== Serum metabolites of rats from a line bred for low running capacity ==

Blood serum was collected from rats of a line selectively bred for low intrinsic treadmill running endurance, a line with shorter lifespan than its high-capacity counterpart. The study used serum to trace how lipid substrates move between liver and heart. Metabolites were measured by gas chromatography–time-of-flight mass spectrometry after derivatization.

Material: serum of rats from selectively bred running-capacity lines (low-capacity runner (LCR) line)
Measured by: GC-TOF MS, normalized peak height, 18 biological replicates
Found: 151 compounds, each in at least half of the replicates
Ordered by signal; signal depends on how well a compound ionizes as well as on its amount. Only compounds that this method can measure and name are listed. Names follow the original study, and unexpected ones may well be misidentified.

Lactic acid; Urea; Alanine; Leucine; Glutamine; Lysine; Glycerol; Stearic acid; Pyroglutamic acid; Serine; Valine; Tryptophan; Cholesterol; Isoleucine; Proline; Ornithine; Tyrosine; Threonine; 3-Hydroxybutyric acid; Creatinine; Palmitic acid; 1,5-Anhydroglucitol; Benzoic acid; Citric acid; Phosphate; Glycine; Phenylalanine.
2-Hydroxybutyric acid; Methionine; myo-Inositol; Ethanolamine; Glutamic acid; 2-Ketoisocaproic acid; Pelargonic acid; Citrulline; Ribose; Indole-3-propionic acid; 2-Aminobutyric acid; alpha-Tocopherol; Thymidine; Cystine; Methionine sulfoxide; Allantoic acid; Uric acid; Aspartic acid; Maleic acid or Mannose or Linolenic acid; Linoleic acid; Glyceric acid; Asparagine; Arachidonic acid; Hydroxycarbamic acid; Pyrophosphate; Malic acid; Threonic acid.
Lauric acid; beta-Sitosterol; Oleamide; Arabitol; Dehydroascorbic acid; Lyxitol; Glucose 1-phosphate; Glycerol 3-phosphate; Fumaric acid; Cytosine; Aminomalonic acid; Fructose; Myristic acid; Heptadecanoic acid; Succinic acid; 2-Oxoglutaric acid; Pseudouridine; Indole-3-acetic acid; Xylitol; 2-Hydroxyvaleric acid: seen in 13 of 18; Taurine; Palmitoleic acid; Oleic acid; Hydroxyproline; Erythritol: seen in 13 of 18; MG 18:1: seen in 13 of 18; Isothreonic acid.
Pipecolic acid; Arachidic acid; Uracil; Ribitol; Cysteine; beta-Alanine; Ascorbic acid: seen in 13 of 18; Maltose; Adipic acid; Indole-3-lactic acid; Nicotinamide; 4-Hydroxybutyric acid; Indoxyl sulfate; 4-Hydroxybenzoic acid; 6-Phosphogluconic acid; UDP-N-acetylglucosamine; Cholic acid; Phosphoenolpyruvic acid; Capric acid; Pinitol; 2,5-Dihydroxypyrazine; Ribonic acid; UDP-glucuronic acid; 2-Deoxytetronic acid: seen in 13 of 18; Parabanic acid; MG 18:0; Squalene.
Inositol 4-phosphate; Pantothenic acid; Levoglucosan; Uridine; 5-Aminovaleric acid: seen in 13 of 18; Glycerol 2-phosphate; CMP: seen in 13 of 18; Phosphoethanolamine; 2-Hydroxyglutaric acid; Thymine; 2-Aminoadipic acid: seen in 13 of 18; Dodecanol: seen in 13 of 18; Sucrose; Glutaric acid; Hypoxanthine; Galactonic acid; Adenine: seen in 13 of 18; Gondoic acid; Quinic acid; Gentiobiose: seen in 13 of 18; Ribose 5-phosphate; Caffeic acid: seen in 13 of 18; Azelaic acid: seen in 13 of 18; 1,2,4-Benzenetriol: seen in 13 of 18; AMP; Erythrono-1,4-lactone: seen in 13 of 18; Xanthosine.
4-Aminobutyric acid; Fructose 6-phosphate; Sophorose; Inosine; Fructose 1-phosphate: seen in 13 of 18; Glutathione; 3-Phosphoglyceric acid; Glucose 6-phosphate; Maltotriose; Galactose 6-phosphate; Adenosine; Glycerol bisphosphate: seen in 13 of 18; Ribulose 5-phosphate; 1-Kestose: seen in 13 of 18; Xanthine; Guanosine.

Lactate and urea lead the list, followed by circulating amino acids including the branched-chain leucine, valine and isoleucine. The ketone body 3-hydroxybutyric acid and 1,5-anhydroglucitol, a marker tied to blood glucose control, are also among the more abundant compounds.